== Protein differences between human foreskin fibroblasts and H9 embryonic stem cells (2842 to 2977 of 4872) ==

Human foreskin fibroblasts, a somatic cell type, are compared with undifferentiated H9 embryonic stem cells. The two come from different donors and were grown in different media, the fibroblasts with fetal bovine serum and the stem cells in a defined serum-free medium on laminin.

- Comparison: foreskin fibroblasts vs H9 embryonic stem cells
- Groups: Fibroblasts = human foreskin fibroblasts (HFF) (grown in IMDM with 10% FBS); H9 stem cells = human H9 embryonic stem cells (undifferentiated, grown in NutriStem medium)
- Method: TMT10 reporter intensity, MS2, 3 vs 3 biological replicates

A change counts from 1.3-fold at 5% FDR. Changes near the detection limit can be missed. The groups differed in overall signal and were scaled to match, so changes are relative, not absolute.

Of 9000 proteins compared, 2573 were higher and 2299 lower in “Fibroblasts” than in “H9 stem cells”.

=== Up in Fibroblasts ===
- DNAJC13, DnaJ homolog subfamily C member 13 [1.7-fold]
- VPS26A, Vacuolar protein sorting-associated protein 26A [1.7-fold]
- CAPN5, Calpain-5 [1.7-fold]
- MAP9, Microtubule-associated protein 9 [1.7-fold]
- PIGH, Phosphatidylinositol N-acetylglucosaminyltransferase subunit H [1.7-fold]
- SEC61A1, Protein transport protein Sec61 subunit alpha isoform 1 [1.7-fold]
- SLC25A40, Mitochondrial glutathione transporter SLC25A40 [1.7-fold]
- MAP1B, Microtubule-associated protein 1B [1.7-fold]
- RAC1, Ras-related C3 botulinum toxin substrate 1 [1.7-fold]
- ATP6V0D1, V-type proton ATPase subunit d 1 [1.7-fold]
- VAMP4, Vesicle-associated membrane protein 4 [1.7-fold]
- CUL7, Cullin-7 [1.7-fold]
- RASA1, Ras GTPase-activating protein 1 [1.7-fold]
- VPS37B, Vacuolar protein sorting-associated protein 37B [1.7-fold]
- CTF1, Cardiotrophin-1 [1.7-fold]
- ATXN1L, Ataxin-1-like [1.7-fold]
- TUBB6, Tubulin beta-6 chain [1.7-fold]
- NACC2, Nucleus accumbens-associated protein 2 [1.7-fold]
- SUCLG2, Succinate--CoA ligase [GDP-forming] subunit beta, mitochondrial [1.7-fold]
- IKBKB, Inhibitor of nuclear factor kappa-B kinase subunit beta [1.7-fold]
- SDC3, Syndecan-3 [1.7-fold]
- SYVN1, E3 ubiquitin-protein ligase synoviolin [1.7-fold]
- RAB23, Ras-related protein Rab-23 [1.7-fold]
- MGAT4B, Alpha-1,3-mannosyl-glycoprotein 4-beta-N-acetylglucosaminyltransferase B [1.7-fold]
- NEDD4, E3 ubiquitin-protein ligase NEDD4 [1.7-fold]
- FSTL1, Follistatin-related protein 1 [1.7-fold]
- DCLK2, Serine/threonine-protein kinase DCLK2 [1.7-fold]
- AMOTL2, Angiomotin-like protein 2 [1.7-fold]
- TEAD1, Transcriptional enhancer factor TEF-1 [1.7-fold]
- FBXL20, F-box/LRR-repeat protein 20 [1.7-fold]
- ZFYVE16, Zinc finger FYVE domain-containing protein 16 [1.7-fold]
- TMED9, Transmembrane emp24 domain-containing protein 9 [1.7-fold]
- FOXK1, Forkhead box protein K1 [1.7-fold]
- ASB6, Ankyrin repeat and SOCS box protein 6 [1.7-fold]
- SPAG9, C-Jun-amino-terminal kinase-interacting protein 4 [1.7-fold]
- MTPN, Myotrophin [1.7-fold]
- C11orf68, UPF0696 protein C11orf68 [1.7-fold]
- ADA, Adenosine deaminase [1.7-fold]
- ABCC1, Multidrug resistance-associated protein 1 [1.7-fold]
- TECPR2, Tectonin beta-propeller repeat-containing protein 2 [1.7-fold]
- SHFL, Shiftless antiviral inhibitor of ribosomal frameshifting protein [1.7-fold]
- DENND5A, DENN domain-containing protein 5A [1.7-fold]
- PTPN18, Tyrosine-protein phosphatase non-receptor type 18 [1.7-fold]
- WTIP, Wilms tumor protein 1-interacting protein [1.7-fold]
- TDRD7, Tudor domain-containing protein 7 [1.7-fold]
- SLC27A1, Long-chain fatty acid transport protein 1 [1.7-fold]
- ABCC4, ATP-binding cassette sub-family C member 4 [1.7-fold]
- ACBD3, Golgi resident protein GCP60 [1.7-fold]
- STX4, Syntaxin-4 [1.7-fold]
- SEC14L2, SEC14-like protein 2 [1.7-fold]
- TXNDC5, Thioredoxin domain-containing protein 5 [1.7-fold]
- UGGT2, UDP-glucose:glycoprotein glucosyltransferase 2 [1.7-fold]
- CNNM3, Metal transporter CNNM3 [1.7-fold]
- FIS1, Mitochondrial fission 1 protein [1.7-fold]
- ETS1, Protein C-ets-1 [1.7-fold]
- ZHX1, Zinc fingers and homeoboxes protein 1 [1.7-fold]
- AAK1, AP2-associated protein kinase 1 [1.7-fold]
- RIN3, Ras and Rab interactor 3 [1.7-fold]
- MSANTD3, Myb/SANT-like DNA-binding domain-containing protein 3 [1.7-fold]
- GSK3A, Glycogen synthase kinase-3 alpha [1.7-fold]
- TUSC1, Tumor suppressor candidate gene 1 protein [1.7-fold]
- RPS6KB2, Ribosomal protein S6 kinase beta-2 [1.7-fold]
- TRIP11, Thyroid receptor-interacting protein 11 [1.7-fold]
- DCTD, Deoxycytidylate deaminase [1.7-fold]
- TSC22D2, TSC22 domain family protein 2 [1.7-fold]
- FDXR, NADPH:adrenodoxin oxidoreductase, mitochondrial [1.7-fold]
- BCL2L13, Bcl-2-like protein 13 [1.7-fold]
- ELL2, RNA polymerase II elongation factor ELL2 [1.7-fold]

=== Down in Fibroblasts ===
- IGSF8, Immunoglobulin superfamily member 8 [1.5-fold]
- BUD31, Protein BUD31 homolog [1.5-fold]
- SDAD1, Protein SDA1 homolog [1.5-fold]
- GTPBP10, GTP-binding protein 10 [1.5-fold]
- PRKD3, Serine/threonine-protein kinase D3 [1.5-fold]
- SCAND1, SCAN domain-containing protein 1 [1.5-fold]
- POLR1E, DNA-directed RNA polymerase I subunit RPA49 [1.5-fold]
- METTL16, RNA N(6)-adenosine-methyltransferase METTL16 [1.5-fold]
- KIAA1143, Uncharacterized protein KIAA1143 [1.5-fold]
- RNF114, E3 ubiquitin-protein ligase RNF114 [1.5-fold]
- POLR2E, DNA-directed RNA polymerases I, II, and III subunit RPABC1 [1.5-fold]
- PNO1, RNA-binding protein PNO1 [1.5-fold]
- REPIN1, DNA-binding protein REPIN1 [1.5-fold]
- SPOP, Speckle-type POZ protein [1.5-fold]
- ELOA, Elongin-A [1.5-fold]
- CIP2A, Protein CIP2A [1.5-fold]
- CBL, E3 ubiquitin-protein ligase CBL [1.5-fold]
- DDX17, Probable ATP-dependent RNA helicase DDX17 [1.5-fold]
- SMC1B, Structural maintenance of chromosomes protein 1B [1.5-fold]
- GNL2, Nucleolar GTP-binding protein 2 [1.5-fold]
- SNRPB2, U2 small nuclear ribonucleoprotein B'' [1.5-fold]
- RECQL4, ATP-dependent DNA helicase Q4 [1.5-fold]
- PCCB, Propionyl-CoA carboxylase beta chain, mitochondrial [1.5-fold]
- NAP1L1, Nucleosome assembly protein 1-like 1 [1.5-fold]
- TOP3A, DNA topoisomerase 3-alpha [1.5-fold]
- TBP/TBPL2, TATA-box-binding protein [1.5-fold]
- ACD, Adrenocortical dysplasia protein homolog [1.5-fold]
- PHIP, PH-interacting protein [1.5-fold]
- RAB13, Ras-related protein Rab-13 [1.5-fold]
- CRIPTO/CRIPTO3, Protein Cripto [1.5-fold]
- FANCE, Fanconi anemia group E protein [1.5-fold]
- CHAMP1, Chromosome alignment-maintaining phosphoprotein 1 [1.5-fold]
- PTGES3, Prostaglandin E synthase 3 [1.5-fold]
- XRCC6, X-ray repair cross-complementing protein 6 [1.5-fold]
- PPP6R3, Serine/threonine-protein phosphatase 6 regulatory subunit 3 [1.5-fold]
- CCKBR, Gastrin/cholecystokinin type B receptor [1.5-fold]
- ZNF286A, Zinc finger protein 286A [1.5-fold]
- EDF1, Endothelial differentiation-related factor 1 [1.5-fold]
- JPT1, Jupiter microtubule associated homolog 1 [1.5-fold]
- HDAC2, Histone deacetylase 2 [1.5-fold]
- LTV1, Protein LTV1 homolog [1.5-fold]
- GNL3, Guanine nucleotide-binding protein-like 3 [1.5-fold]
- RPS19BP1, Active regulator of SIRT1 [1.5-fold]
- ARHGAP42, Rho GTPase-activating protein 42 [1.5-fold]
- FAM184B, Protein FAM184B [1.5-fold]
- ILKAP, Integrin-linked kinase-associated serine/threonine phosphatase 2C [1.5-fold]
- GON4L, GON-4-like protein [1.5-fold]
- NOC2L, Nucleolar complex protein 2 homolog [1.5-fold]
- APOO, MICOS complex subunit MIC26 [1.5-fold]
- LSG1, Large subunit GTPase 1 homolog [1.5-fold]
- ATP1B3, Sodium/potassium-transporting ATPase subunit beta-3 [1.5-fold]
- SUV39H2, Histone-lysine N-methyltransferase SUV39H2 [1.5-fold]
- FEZ1, Fasciculation and elongation protein zeta-1 [1.5-fold]
- TGS1, Trimethylguanosine synthase [1.5-fold]
- THUMPD2, U6 snRNA (guanine-N(2))-methyltransferase THUMPD2 [1.5-fold]
- TSR1, Pre-rRNA-processing protein TSR1 homolog [1.5-fold]
- ZNF608, Zinc finger protein 608 [1.5-fold]
- HEATR1, HEAT repeat-containing protein 1 [1.5-fold]
- TTC3, E3 ubiquitin-protein ligase TTC3 [1.5-fold]
- RANGRF, Ran guanine nucleotide release factor [1.5-fold]
- ATP1B1, Sodium/potassium-transporting ATPase subunit beta-1 [1.5-fold]
- E2F6, Transcription factor E2F6 [1.5-fold]
- SLC38A9, Neutral amino acid transporter 9 [1.5-fold]
- PHF5A, PHD finger-like domain-containing protein 5A [1.5-fold]
- CDKAL1, Threonylcarbamoyladenosine tRNA methylthiotransferase [1.5-fold]
- LRRC42, Leucine-rich repeat-containing protein 42 [1.5-fold]
- CKS2, Cyclin-dependent kinases regulatory subunit 2 [1.5-fold]
- ADNP, Activity-dependent neuroprotector homeobox protein [1.5-fold]